CLEC3B (C-type lectin domain family 3 member B), Equus caballus [A0A3Q2GT53]

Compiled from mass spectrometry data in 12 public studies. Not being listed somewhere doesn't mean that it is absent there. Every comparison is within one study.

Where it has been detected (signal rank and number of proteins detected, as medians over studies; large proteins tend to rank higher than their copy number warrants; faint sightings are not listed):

- superficial digital flexor tendon  no. 120 of 4600 (1 study)
- common digital extensor tendon  no. 120 of 3800 (1 study)
- deep digital flexor tendon  no. 140 of 3900 (1 study)
- synovial fluid  no. 56 of 170 (1 study)
- articular cartilage  no. 250 of 3000 (1 study)
- blood plasma  no. 61 of 130 (1 study)
- peritoneal fluid  no. 55 of 100 (1 study)
- dental pulp  no. 250 of 880 (1 study)
- right atrium  no. 930 of 3900 (2 studies, 890 to 970)
- right ventricle  no. 1100 of 4600 (1 study)
- left atrium  no. 970 of 3100 (3 studies, 300 to 1100)
- left ventricle  no. 1300 of 3600 (2 studies)
- endometrium  no. 1400 of 2000 (1 study)

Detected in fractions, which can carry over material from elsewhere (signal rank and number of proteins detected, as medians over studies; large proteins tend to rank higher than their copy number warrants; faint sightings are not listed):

- superficial digital flexor tendon, fascicles  no. 61 of 230 (1 study)
- blood plasma, depleted of abundant proteins  no. 150 of 930 (1 study)